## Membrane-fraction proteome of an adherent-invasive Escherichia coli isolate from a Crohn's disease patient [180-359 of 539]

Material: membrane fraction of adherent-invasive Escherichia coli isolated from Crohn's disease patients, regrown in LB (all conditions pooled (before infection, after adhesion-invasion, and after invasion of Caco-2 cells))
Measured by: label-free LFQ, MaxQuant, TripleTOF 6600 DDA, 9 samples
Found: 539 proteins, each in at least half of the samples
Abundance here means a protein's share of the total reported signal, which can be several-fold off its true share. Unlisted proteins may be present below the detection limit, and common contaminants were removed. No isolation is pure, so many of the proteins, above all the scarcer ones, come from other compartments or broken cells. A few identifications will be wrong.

KZO76621.1 hypothetical protein TH56_07540	960 ppm
KZO77094.1 transcription antiterminator NusB	950 ppm
KZO76788.1 nucleoside triphosphate hydrolase	950 ppm
KZO75714.1 glycerophosphodiester phosphodiesterase	950 ppm
KZO74525.1 ubiquinone biosynthesis methyltransferase UbiE	930 ppm
KZO73787.1 aminoacyl-histidine dipeptidase	930 ppm
KZO75431.1 phosphatidylserine decarboxylase	930 ppm
KZO76887.1 hydrogenase	920 ppm
KZO75713.1 glycerol-3-phosphate transporter membrane protein	910 ppm
KZO73881.1 transcription antiterminator NusG	910 ppm
KZO76963.1 3-oxoacyl-ACP synthase	910 ppm
KZO73811.1 30S ribosomal protein S19	900 ppm
KZO76318.1 (p)ppGpp synthetase	900 ppm
KZO77619.1 membrane protein	860 ppm
KZO76189.1 adenosine deaminase	850 ppm
KZO75606.1 amino acid dehydrogenase	840 ppm
KZO77080.1 transcriptional regulator PhoB	830 ppm
KZO75021.1 hypothetical protein TH56_16550	830 ppm
KZO76467.1 inositol monophosphatase	830 ppm
KZO74817.1 hypothetical protein TH56_17130	820 ppm
KZO76966.1 acyl carrier protein	800 ppm
KZO75299.1 chorismate synthase	790 ppm
KZO75017.1 arginine ABC transporter ATP-binding protein	780 ppm
KZO76902.1 NAD(P)H:quinone oxidoreductase	780 ppm
KZO76957.1 ribonuclease E	780 ppm
KZO77237.1 transcription elongation factor NusA	780 ppm
KZO74924.1 polysialic acid transporter	770 ppm
KZO76026.1 hypothetical protein TH56_11015	760 ppm
KZO73953.1 PTS system glucose-specific transporter subunit IIA	750 ppm
KZO76813.1 type II citrate synthase	720 ppm
KZO77098.1 oxidoreductase	720 ppm
KZO75782.1 asparagine synthetase AsnA	720 ppm
KZO74392.1 signal recognition particle	720 ppm
KZO74000.1 30S ribosomal protein S6	710 ppm
KZO75904.1 peroxidase	700 ppm
KZO75946.1 hypothetical protein TH56_11875	690 ppm
KZO76477.1 nucleoside diphosphate kinase	690 ppm
KZO74361.1 aromatic amino acid aminotransferase	690 ppm
KZO76010.1 UTP--glucose-1-phosphate uridylyltransferase	680 ppm
KZO74259.1 global regulator	670 ppm
KZO75400.1 fumarate hydratase	670 ppm
KZO75576.1 transcriptional regulator	670 ppm
KZO77926.1 cysteine desulfurase	670 ppm
KZO74034.1 ATP-dependent RNA helicase RhlB	660 ppm
KZO77547.1 cell division protein FtsA	650 ppm
KZO76815.1 succinate dehydrogenase	650 ppm
KZO74310.1 multidrug transporter	640 ppm
KZO75653.1 acid-resistance membrane protein	640 ppm
KZO74391.1 30S ribosomal protein S16	630 ppm
KZO77388.1 phospholipid ABC transporter substrate-binding protein	620 ppm
KZO73678.1 phosphoglyceromutase	620 ppm
KZO76386.1 transcriptional repressor MprA	610 ppm
KZO75616.1 cell division topological specificity factor MinE	610 ppm
KZO74526.1 ubiquinone biosynthesis protein UbiB	600 ppm
KZO76683.1 hypothetical protein TH56_08050	600 ppm
KZO76523.1 transaldolase	600 ppm
KZO76799.1 phosphoglucomutase	590 ppm
KZO76640.1 aldehyde dehydrogenase	590 ppm
KZO73374.1 phosphatidylserine synthase	590 ppm
KZO76304.1 hypothetical protein TH56_08815	590 ppm
KZO75934.1 glyceraldehyde-3-phosphate dehydrogenase	580 ppm
KZO75328.1 NADH dehydrogenase	580 ppm
KZO73826.1 30S ribosomal protein S11	580 ppm
KZO76972.1 penicillin-binding protein	570 ppm
KZO77947.1 glutaredoxin	570 ppm
KZO74676.1 excinuclease ABC subunit A	570 ppm
KZO75781.1	570 ppm
KZO77975.1 6-phosphofructokinase	570 ppm
KZO75555.1 hypothetical protein TH56_13100	570 ppm
KZO76774.1 LPS biosynthesis protein	570 ppm
KZO77820.1 transcriptional regulator	550 ppm
KZO76939.1 lipoprotein	550 ppm
KZO77867.1 protease 4	550 ppm
KZO77839.1 membrane protein	540 ppm
KZO75417.1 molecular chaperone GroES	540 ppm
KZO73943.1 RpoE-regulated lipoprotein	540 ppm
KZO77230.1	540 ppm
KZO75682.1 membrane protein	540 ppm
KZO75256.1 30S ribosomal protein S12	530 ppm
KZO74348.1 cytidylate kinase	530 ppm
KZO75459.1 transcriptional regulator	530 ppm
KZO77259.1 penicillin-binding protein	530 ppm
KZO76184.1 mannose-6-phosphate isomerase	530 ppm
KZO75797.1 phosphate transporter permease subunit PstC	530 ppm
KZO77242.1 polynucleotide phosphorylase/polyadenylase	520 ppm
KZO73527.1 beta-lactamase	520 ppm
KZO77252.1 acetyltransferase	520 ppm
KZO74751.1 antiporter	510 ppm
KZO76626.1 lactate dehydrogenase	510 ppm
KZO76493.1 exopolyphosphatase	510 ppm
KZO76792.1 PTS N-acetyl glucosamine transporter subunits IIABC	500 ppm
KZO74736.1 lactate dehydrogenase	490 ppm
KZO77495.1 threonine synthase	490 ppm
KZO77140.1 cation:proton antiport protein	490 ppm
KZO75413.1 C4-dicarboxylate transporter	480 ppm
KZO76992.1 transcriptional regulator	480 ppm
KZO77818.1 carboxy-terminal protease	480 ppm
KZO75327.1 NADH:ubiquinone oxidoreductase subunit A	480 ppm
KZO73947.1 short-chain dehydrogenase	480 ppm
KZO75823.1 heat shock protein IbpA	470 ppm
KZO73814.1 50S ribosomal protein L29	470 ppm
KZO74908.1 hypothetical protein TH56_16730	470 ppm
KZO73784.1 transcriptional regulator	460 ppm
KZO77921.1 membrane protein	460 ppm
KZO76323.1 pyrroloquinoline quinone biosynthesis protein	460 ppm
KZO74300.1 quinone oxidoreductase	460 ppm
KZO74914.1 L-asparaginase II	460 ppm
KZO77903.1 translation initiation factor IF-3	460 ppm
KZO77103.1 nucleotide-binding protein	460 ppm
KZO74986.1 molybdopterin biosynthesis protein MoeA	460 ppm
KZO73867.1 excinuclease ABC subunit B	450 ppm
KZO76515.1 phosphoribosylaminoimidazole-succinocarboxamide synthase	450 ppm
KZO75655.1 acid-resistance protein	450 ppm
KZO76979.1 transcription-repair coupling factor	450 ppm
KZO76981.1 lipoprotein ABC transporter ATP-binding protein	450 ppm
KZO76869.1 dihydroorotate dehydrogenase	440 ppm
KZO76763.1 lipoyl synthase	440 ppm
KZO76390.1 glycine/betaine ABC transporter ATP-binding protein	440 ppm
KZO74922.1 arabinose 5-phosphate isomerase	430 ppm
KZO75816.1 hypothetical protein TH56_12320	430 ppm
KZO75386.1 phosphonate ABC transporter ATP-binding protein	430 ppm
KZO76874.1 paraquat-inducible protein B	420 ppm
KZO77552.1 hypothetical protein TH56_02580	420 ppm
KZO73949.1 sulfate/thiosulfate transporter subunit	420 ppm
KZO76296.1 ribonucleotide-diphosphate reductase subunit beta	410 ppm
KZO76835.1 translocation protein TolB	410 ppm
KZO77869.1 oxidoreductase	410 ppm
KZO77817.1 prop expression regulator	410 ppm
KZO77226.1 UDP-N-acetylglucosamine 1-carboxyvinyltransferase	400 ppm
KZO76618.1 2-amino-3-ketobutyrate CoA ligase	390 ppm
KZO76910.1 proline:sodium symporter PutP	390 ppm
KZO74534.1 multifunctional fatty acid oxidation complex subunit alpha	390 ppm
KZO75330.1 NADH:ubiquinone oxidoreductase	390 ppm
KZO77241.1 30S ribosomal protein S15	390 ppm
KZO73836.1 peptide deformylase	380 ppm
KZO73955.1 hypothetical protein TH56_21720	380 ppm
KZO77906.1 phenylalanyl-tRNA synthetase	380 ppm
KZO75654.1 acid-resistance protein	380 ppm
KZO74347.1 3-phosphoserine/phosphohydroxythreonine aminotransferase	380 ppm
KZO73761.1 peptidylprolyl isomerase	370 ppm
KZO74058.1 nitrate/nitrite transporter NarK	370 ppm
KZO76793.1 glutamate--tRNA ligase	370 ppm
KZO73378.1 methyltransferase	370 ppm
KZO74636.1 GTP-binding protein	370 ppm
KZO77940.1 cyclopropane fatty acyl phospholipid synthase	360 ppm
KZO77575.1 pantoate--beta-alanine ligase	360 ppm
KZO75336.1 dihydroxynaphthoic acid synthetase	350 ppm
KZO75488.1 universal stress protein UspD	350 ppm
KZO74161.1 thymidylate synthase	350 ppm
KZO74865.1 adenosine-3(2),5-bisphosphate nucleotidase	340 ppm
KZO74529.1 twin-arginine protein translocation system subunit TatC	340 ppm
KZO75389.1 carbon-phosphorus lyase complex subunit	340 ppm
KZO75287.1 ABC transporter permease	340 ppm
KZO76383.1 S-ribosylhomocysteinase	340 ppm
KZO73823.1 preprotein translocase subunit SecY	330 ppm
KZO74364.1 ribosomal protein S12 methylthiotransferase accessory factor YcaO	330 ppm
KZO74536.1 protoporphyrinogen oxidase	330 ppm
KZO74532.1 FMN reductase	330 ppm
KZO74617.1 mannonate dehydratase	330 ppm
KZO74559.1 aldehyde oxidase	330 ppm
KZO75897.1 phage shock protein	330 ppm
KZO77014.1 glucosyltransferase MdoH	330 ppm
KZO75384.1 aminoalkylphosphonic acid N-acetyltransferase	330 ppm
KZO75309.1 bifunctional folylpolyglutamate synthase/ dihydrofolate synthase	320 ppm
KZO76482.1 membrane protein	320 ppm
KZO75786.1 ATP synthase F0F1 subunit A	320 ppm
KZO75702.1 cell division protein FtsY	320 ppm
KZO76289.1 dihydropyrimidine dehydrogenase	320 ppm
KZO75571.1 peptide ABC transporter ATP-binding protein	320 ppm
KZO74358.1 cell division protein MukB	320 ppm
KZO75731.1 cell division protein FtsX	320 ppm
KZO77143.1 glutaminase	320 ppm
KZO75366.1 acetyl-CoA synthetase	310 ppm
KZO76481.1 histidine--tRNA ligase	310 ppm
KZO77147.1 protease	310 ppm
lacZ Beta-galactosidase	310 ppm
KZO75253.1 hypothetical protein TH56_15535	310 ppm
KZO77979.1 transcriptional regulator SlyA	300 ppm
KZO74850.1 membrane protein	300 ppm
KZO77139.1 ferrochelatase	300 ppm